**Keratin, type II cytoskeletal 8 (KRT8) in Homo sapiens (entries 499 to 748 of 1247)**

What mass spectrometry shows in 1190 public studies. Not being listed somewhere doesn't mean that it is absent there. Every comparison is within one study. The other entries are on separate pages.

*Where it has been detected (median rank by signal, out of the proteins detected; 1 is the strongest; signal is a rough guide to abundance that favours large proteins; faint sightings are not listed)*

* epiretinal membrane | no. 550 of 1200 (1 study)
* heart | no. 1100 of 4400 (3 studies, 300 to 1400)
* AC16 cells (Homo sapiens with Severe acute respiratory syndrome coronavirus 2) | no. 1100 of 4400 (1 study)
* lymph node perfusate | no. 640 of 1500 (1 study)
* UM-UC-3 cells | no. 1100 of 4100 (2 studies, 700 to 1400)
* sperm | no. 850 of 2600 (7 studies, 240 to 1400)
* HAP1 cells | no. 1400 of 7100 (9 studies, middle half 1100 to 2200)
* A375 cells | no. 1300 of 5900 (10 studies, middle half 720 to 2800)
* cultured breast cell line | no. 1500 of 6900 (1 study)
* saliva (microbial community with Homo sapiens) | no. 600 of 1100 (1 study)
* dental plaque (microbial community with Homo sapiens) | no. 900 of 2500 (1 study)
* left ventricle myocardium | no. 520 of 800 (1 study)
* semen | no. 790 of 1800 (1 study)
* aqueous humor | no. 680 of 1300 (2 studies, 220 to 1100)
* MO3.13 cells | no. 690 of 1300 (2 studies, 540 to 840)
* HEK293T cells | no. 1400 of 5600 (34 studies, middle half 800 to 2700)
* HEK293T cells (Homo sapiens with Human immunodeficiency virus 1) | no. 560 of 800 (1 study)
* C-33 A cells | no. 740 of 1400 (1 study)
* HFFF-TERT fibroblasts (Homo sapiens with human cytomegalovirus) | no. 1500 of 5800 (1 study)
* iPSC-derived dopaminergic neurons | no. 1900 of 8800 (1 study)
* surgical drain fluid | no. 880 of 1700 (1 study)
* drain fluid | no. 830 of 1500 (1 study)
* HLE-B3 cells | no. 1500 of 4600 (1 study)
* HUVEC | no. 2000 of 8500 (3 studies, 890 to 5600)
* astrocytes | no. 1100 of 2400 (1 study)
* adrenal medulla | no. 1100 of 2400 (1 study)
* LP-1 cells | no. 2000 of 8100 (1 study)
* melanoma tumor | no. 1200 of 2700 (1 study)
* iPSC-derived cortical neurons | no. 1700 of 5500 (2 studies, 1200 to 2100)
* monocyte-derived macrophages | no. 1900 of 6300 (2 studies, 430 to 3300)
* myocardium | no. 1300 of 2800 (1 study)
* CHME3 cells | no. 1500 of 3800 (1 study)
* fibroblasts | no. 1400 of 3500 (2 studies, 760 to 2100)
* spleen | no. 1400 of 3200 (1 study)
* HFFF-TERT fibroblasts (Homo sapiens with Human betaherpesvirus 5) | no. 2000 of 6200 (1 study)
* neural stem cells | no. 2300 of 8400 (2 studies, 140 to 4400)
* IMR-90 cells | no. 2200 of 7500 (1 study)
* H4 cells | no. 1800 of 5100 (1 study)
* right atrium | no. 1800 of 5200 (1 study)
* induced neurons | no. 1900 of 5400 (4 studies, 220 to 2200)
* KBM-7 cells | no. 2300 of 7500 (1 study)
* MelJuso cells | no. 1500 of 3400 (1 study)
* left ventricle | no. 2100 of 6200 (3 studies, 960 to 3900)
* midbrain organoids | no. 2100 of 6300 (1 study)
* neutrophils | no. 1900 of 5000 (1 study)
* microglia | no. 2400 of 7200 (1 study)
* A375R cells | no. 2100 of 5600 (1 study)
* cardiac fibroblasts | no. 1800 of 3900 (1 study)
* testis | no. 1800 of 3900 (2 studies, 230 to 3300)
* HFF-1 cells | no. 2400 of 7200 (2 studies, 1700 to 3200)
* CHLA-266 cells | no. 1500 of 2700 (1 study)
* AC16 cells | no. 2400 of 6500 (2 studies)
* infrarenal aorta | no. 1500 of 2300 (1 study)
* brain organoids (Homo sapiens with Oropouche virus) | no. 2500 of 5200 (1 study)
* DKFZ-BT40 cells | no. 2600 of 5600 (1 study)
* SK-N-SH cells (Homo sapiens with Severe acute respiratory syndrome coronavirus 2) | no. 2400 of 4600 (1 study)
* telencephalic organoids | no. 2700 of 5900 (1 study)
* peripheral blood mononuclear cells | no. 3000 of 6600 (1 study)
* feces (microbial community with Homo sapiens) | no. 2000 of 3000 (1 study)
* brown adipocytes | no. 2100 of 3100 (1 study)
* skin organoid epidermis | no. 3200 of 7100 (1 study)
* DKFZ-BT66 cells | no. 2900 of 5700 (1 study)
* heart left ventricle | no. 3000 of 5500 (3 studies, 1500 to 3100)
* K029A cells | no. 3400 of 6600 (1 study)
* U-87 MG cells | no. 3200 of 5400 (2 studies, 750 to 5700)
* tumor pericytes | no. 3300 of 5600 (1 study)
* HFF-1 cells (Homo sapiens with Human betaherpesvirus 5) | no. 3300 of 5100 (1 study)
* AML cells | no. 3600 of 6000 (1 study)
* skull | no. 3400 of 5100 (1 study)
* fibroblasts (Homo sapiens with human cytomegalovirus) | no. 4100 of 6600 (1 study)
* BJ-5ta cells | no. 4100 of 6400 (1 study)
* brain endothelial cells | no. 5000 of 8500 (1 study)
* organotypic epidermis | no. 4500 of 6700 (1 study)
* giant cell tumor of bone cells | no. 4700 of 7000 (1 study)
* mobilized peripheral blood CD34+ cells | no. 5200 of 8300 (1 study)
* cardiac endothelial cells | no. 5300 of 8400 (1 study)
* iPSC-derived neuronal cells | no. 5300 of 7600 (1 study)
* endothelial colony forming cells | no. 5600 of 8300 (1 study)

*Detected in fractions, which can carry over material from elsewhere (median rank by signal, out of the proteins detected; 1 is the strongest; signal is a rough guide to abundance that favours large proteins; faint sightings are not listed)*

* PNT2 cells, membranes | no. 1 of 3000 (1 study)
* KM12L4a cells, culture medium | no. 1 of 2700 (1 study)
* SK-BR-3 cells, membranes | no. 1 of 2500 (1 study)
* MCF7 cells, membrane and organelle fraction | no. 1 of 1800 (1 study)
* MCF7 cells, nucleus | no. 1 of 980 (1 study)
* liver, low-speed pellet | no. 2 of 3600 (1 study)
* MCF7 cells, cytosol | no. 1 of 810 (1 study)
* MCF-7 cells, culture medium | no. 1 of 580 (1 study)
* pancreatic cancer cell lines, nucleus | no. 3 of 2800 (1 study)
* Caco-2 cells, membranes | no. 5 of 2600 (1 study)
* liver, RIPA-insoluble fraction | no. 4 of 1600 (1 study)
* NCI-H358 tumoroids, extracellular matrix extract | no. 7 of 2500 (1 study)
* colorectal cancer cell lines, culture medium | no. 9 of 4100 (1 study)
* Huh7 cells, nucleus | no. 10 of 4200 (1 study)
* 16HBE14o- cells, microvesicles | no. 10 of 3800 (1 study)
* pancreatic cancer cell lines, culture medium | no. 9 of 2900 (2 studies, 6 to 12)
* HCT116 cells, nucleus | no. 10 of 3100 (4 studies, 1 to 19)
* podocytes, integrin adhesion complexes | no. 3 of 280 (1 study)
* BxPC-3 cells, culture medium | no. 10 of 2600 (1 study)
* bronchial epithelial cells, mucus | no. 13 of 4000 (1 study)
* intestinal organoids, culture medium | no. 2 of 92 (1 study)
* T47D cells, mitochondria | no. 10 of 2100 (1 study)
* A549 cells, early endosomes (Homo sapiens with Influenza A virus) | no. 19 of 7400 (1 study)
* 16HBE14o- cells, microvesicles (Homo sapiens with Mycobacteroides abscessus) | no. 16 of 4500 (1 study)
* stomach, ultrafiltrate below 10 kDa | no. 10 of 1700 (1 study)
* MIA PaCa-2 cells, membranes | no. 12 of 2300 (1 study)
* trophectoderm stem cells, nanovesicles | no. 12 of 2100 (1 study)
* 16HBE14o- cells, extracellular vesicles | no. 8 of 830 (1 study)
* NCI-H358 cells in decellularized lung scaffold, extracellular matrix extract (Homo sapiens with Rattus norvegicus) | no. 16 of 3000 (1 study)
* JEG-3 cells, extracellular vesicles (Homo sapiens with Zika virus) | no. 12 of 1600 (1 study)
* MIA PaCa-2 cells, soluble fraction | no. 14 of 2000 (1 study)
* A549 cells, late endosomes (Homo sapiens with Influenza A virus) | no. 29 of 7200 (1 study)
* Huh7 cells, cytoplasm | no. 26 of 5700 (1 study)
* JEG-3 cells, extracellular vesicles | no. 14 of 1600 (1 study)
* HCT116 cells, membranes | no. 20 of 3100 (2 studies, 1 to 39)
* nasal epithelial cells, mucus | no. 23 of 4000 (1 study)
* MDA-MB-231 cells, nucleus | no. 25 of 4600 (1 study)
* trophectoderm stem cells, cell surface | no. 14 of 1000 (1 study)
* H1299 cells, nuclear inclusions | no. 27 of 3300 (1 study)
* Huh7 cells, culture medium | no. 18 of 1400 (1 study)
* Caco-2 cells, culture medium | no. 22 of 2000 (1 study)
* MCF-7 cells, extracellular vesicles | no. 22 of 2000 (5 studies, 2 to 75)
* U2OS cells, microtubule-enriched residue | no. 27 of 2800 (1 study)
* placenta, extracellular matrix | no. 18 of 1100 (1 study)
* AsPC-1 cells, culture medium | no. 20 of 1300 (1 study)
* LS1034 cells, culture medium | no. 45 of 5700 (1 study)
* HCC4011 cells, culture medium | no. 19 of 850 (1 study)
* gastric mucus, mucus | no. 21 of 970 (1 study)
* OVCAR-8 cells, cell surface | no. 25 of 1300 (1 study)
* MDA-MB-468 cells, culture medium | no. 38 of 2400 (1 study)
* keratinocytes, integrin adhesion complexes | no. 30 of 1500 (1 study)
* HEK293 cells, chromatin | no. 56 of 4500 (1 study)
* breast, extracellular matrix | no. 20 of 540 (1 study)
* HCT116 cells, culture medium | no. 43 of 2500 (1 study)
* H2228 cells, culture medium | no. 33 of 1300 (1 study)
* HPDE6-C7 cells, cell-derived extracellular matrix | no. 22 of 570 (1 study)
* MIA PaCa-2 cells, culture medium | no. 47 of 2500 (3 studies, 45 to 100)
* T24 cells, extracellular matrix | no. 28 of 880 (1 study)
* HCT116 cells, cytoplasm | no. 52 of 3000 (2 studies, 6 to 98)
* HCT116 cells, mitochondria | no. 42 of 1900 (2 studies, 28 to 56)
* stomach, ultrafiltrate fraction (<10 kDa) | no. 20 of 410 (1 study)
* A549 cells, culture medium | no. 53 of 2900 (2 studies, 15 to 91)
* retinal pigment epithelium, mitochondria-enriched fraction | no. 64 of 4100 (1 study)
* HEK293T cells, polyG inclusions | no. 23 of 520 (1 study)
* breast cancer cell lines, culture medium | no. 40 of 1500 (1 study)
* T-47D cells, extracellular vesicles | no. 29 of 690 (1 study)
* J82 cells, extracellular matrix | no. 23 of 430 (1 study)
* HEK293T cells, REEP5-positive ER membrane vesicles | no. 72 of 3700 (1 study)
* lung cancer cell lines, culture medium | no. 78 of 4100 (1 study)
* endometrial tumor, extracellular vesicles | no. 38 of 900 (1 study)
* iPSC-derived cardiac fibroblast matrix, decellularized extracellular matrix | no. 96 of 5700 (1 study)
* kidney organoids, extracellular matrix | no. 77 of 3500 (1 study)
* MIA PaCa-2 cells, cell surface | no. 49 of 1300 (1 study)
* PANC-1 cells, cell surface | no. 51 of 1400 (1 study)
* liver, RIPA-soluble fraction | no. 64 of 2200 (1 study)
* UM-UC-3 cells, extracellular matrix | no. 35 of 650 (1 study)
* K562 cells, NP-40-soluble fraction | no. 100 of 5400 (1 study)
* MHCC97L cells, culture medium | no. 49 of 1100 (1 study)
* SW1573 cells, culture medium | no. 48 of 970 (1 study)
* RL95-2 cells, extracellular vesicles | no. 60 of 1400 (1 study)
* H1975 cells, culture medium | no. 55 of 1200 (1 study)
* MHCC97L cells, extracellular vesicles | no. 61 of 1500 (1 study)
* pancreatic cancer cell lines, cell surface | no. 98 of 3600 (1 study)
* PANC-1 cells, culture medium | no. 66 of 1600 (3 studies, 45 to 190)
* SUIT-2 cells, culture medium | no. 75 of 1900 (1 study)
* kidney tubulointerstitium, extracellular matrix-enriched fraction | no. 68 of 1500 (1 study)
* PC-3 cells, membranes | no. 120 of 4600 (1 study)
* U2OS cells, nucleus | no. 98 of 3100 (1 study)
* HEK293F cells, nucleus | no. 130 of 5100 (1 study)
* glomerulus, extracellular matrix-enriched fraction | no. 60 of 1100 (1 study)
* BJ fibroblasts, protein aggregates | no. 71 of 1500 (1 study)
* HCC4006 cells, culture medium | no. 55 of 850 (1 study)
* HEK293 cells, exported nanoparticle-condensate complexes | no. 97 of 2500 (1 study)
* DiFi cells, extracellular nanoparticles | no. 70 of 1300 (1 study)
* 1411H cells, culture medium | no. 68 of 990 (1 study)
* U2OS cells, mitochondria | no. 100 of 2100 (1 study)
* kidney organoids, cellular fraction | no. 140 of 4100 (1 study)
* colorectal cancer organoids, culture medium | no. 140 of 3700 (1 study)
* brain microvascular endothelial cells, culture medium | no. 95 of 1700 (1 study)
* cerebral organoids, extracellular vesicles | no. 83 of 1300 (1 study)
* U2OS cells, mitochondria-enriched membranes | no. 150 of 3900 (1 study)
* MDA-MB-231 cells, cytosol | no. 160 of 4200 (1 study)
* skin, amyloid fibril extract | no. 110 of 1900 (1 study)
* omentum, extracellular matrix | no. 69 of 730 (1 study)
* H1650 cells, culture medium | no. 71 of 730 (1 study)
* SUM159PT cells, lipid droplets | no. 66 of 620 (1 study)
* DiFi cells, supermeres | no. 88 of 1100 (2 studies, 15 to 160)
* pancreatic ductal adenocarcinoma cells, secretome | no. 150 of 3100 (1 study)
* LAPC-4 cells, extracellular vesicles | no. 200 of 5600 (1 study)
* HPDE cells, culture medium | no. 120 of 2000 (1 study)
* iPSC-derived cortical neurons, insoluble fraction | no. 160 of 3200 (1 study)
* blood vessel organoids, secretome | no. 64 of 510 (1 study)
* brain microvascular endothelial cells, extracellular vesicles (Homo sapiens with Escherichia coli) | no. 100 of 1200 (1 study)
* MDA-MB-231 cells, mitochondria | no. 140 of 2100 (1 study)
* H3255 cells, culture medium | no. 87 of 840 (1 study)
* MDA-MB-231 cells, membranes | no. 210 of 4300 (1 study)
* LNCaP cells, extracellular vesicles | no. 200 of 3800 (1 study)
* bronchial epithelial cells, apical secretome | no. 73 of 500 (1 study)
* HEK293 cells, soluble fraction | no. 210 of 4300 (1 study)
* MHCCLM3 cells, extracellular vesicles | no. 130 of 1500 (1 study)
* MDA-MB-231 cells, culture medium | no. 160 of 2300 (4 studies, 120 to 250)
* iPSC-derived cardiomyocytes, culture medium | no. 130 of 1500 (1 study)
* KU812 cells, RNA-binding proteome | no. 120 of 1400 (1 study)
* frontal cortex, extracellular matrix | no. 100 of 900 (1 study)
* placenta, culture medium | no. 66 of 360 (1 study)
* U2OS cells, chromatin | no. 210 of 3600 (2 studies, 29 to 390)
* RPE1 cells, chromatin | no. 240 of 4600 (1 study)
* HEK293F cells, cytosol | no. 190 of 2900 (1 study)
* RPE-1 cells, cell-derived extracellular matrix | no. 120 of 1200 (1 study)
* HaCaT cells, culture medium | no. 130 of 1300 (1 study)
* trophectoderm stem cells, extracellular vesicles | no. 180 of 2300 (1 study)
* brain microvascular endothelial cells, extracellular vesicles | no. 150 of 1500 (1 study)
* HCC4018 cells, culture medium | no. 150 of 1500 (1 study)
* lung scaffold, decellularized extracellular matrix | no. 86 of 480 (1 study)
* Capan-2 cells, culture medium | no. 93 of 560 (1 study)
* U-87 MG cells, extracellular vesicles | no. 54 of 190 (1 study)
* bronchoalveolar lavage fluid, depleted of abundant proteins | no. 160 of 1700 (1 study)
* naive pluripotent stem cells, chromatin | no. 310 of 5600 (1 study)
* Jurkat cells, extracellular vesicles | no. 160 of 1600 (1 study)
* HEK293 cells, mitochondria | no. 230 of 3100 (6 studies, 36 to 540)
* A549 cells, cytosol (Homo sapiens with Influenza A virus) | no. 65 of 240 (1 study)
* Ewing sarcoma xenograft tumors, plasma membrane (Homo sapiens with Mus musculus) | no. 180 of 1800 (1 study)
* A549 cells, cytosol | no. 65 of 240 (1 study)
* SW480 cells, culture medium | no. 300 of 5100 (1 study)
* appendix, lysosome-enriched fraction | no. 200 of 2100 (1 study)
* pancreatic cells, culture medium | no. 84 of 370 (1 study)
* urine, extracellular vesicles | no. 180 of 1700 (3 studies, 42 to 590)
* MIHA cells, extracellular vesicles | no. 190 of 1800 (1 study)
* MDA-MB-231 cells, extracellular vesicles | no. 170 of 1500 (2 studies, 130 to 220)
* HepG2 cells, mitochondria | no. 190 of 1700 (1 study)
* HEK293 cells, cytosol | no. 210 of 2200 (2 studies, 180 to 250)
* HepG2 cells, culture medium | no. 160 of 1100 (1 study)
* U2OS cells, SDS-insoluble fraction | no. 150 of 1000 (1 study)
* kidney tubulointerstitium, cellular fraction | no. 220 of 2000 (1 study)
* SK-N-AS cells, plasma membrane | no. 340 of 4400 (1 study)
* saliva, extracellular vesicles | no. 180 of 1100 (1 study)
* RPE1 cells, DNA-protein cross-links | no. 250 of 2200 (1 study)
* iPSC-derived motor neurons, synaptosomes | no. 310 of 3300 (1 study)
* skin, soluble ECM extract | no. 140 of 700 (1 study)
* hippocampus, extracellular vesicles | no. 170 of 870 (1 study)
* glomerulus, cellular fraction | no. 270 of 2300 (1 study)
* keratinocytes, culture medium | no. 190 of 1200 (1 study)
* induced pluripotent stem cells, culture medium | no. 230 of 1600 (1 study)
* IMR-90 cells, insoluble fraction | no. 500 of 7300 (1 study)
* HBEC34-KT cells, culture medium | no. 420 of 5000 (1 study)
* HEK293T cells, microsomes | no. 500 of 6400 (1 study)
* liver, S9 fraction | no. 180 of 850 (1 study)
* MCF-12F cells, mitochondria | no. 290 of 2100 (1 study)
* HEK293 cells, polysome fractions 11-20 | no. 300 of 2300 (1 study)
* K562 cells, mitochondria insoluble fraction | no. 340 of 2700 (1 study)
* MRC-5 cells, extracellular vesicles | no. 190 of 860 (2 studies, 180 to 200)
* amniotic fluid, depleted of abundant proteins (Homo sapiens with Human cytomegalovirus) | no. 200 of 960 (1 study)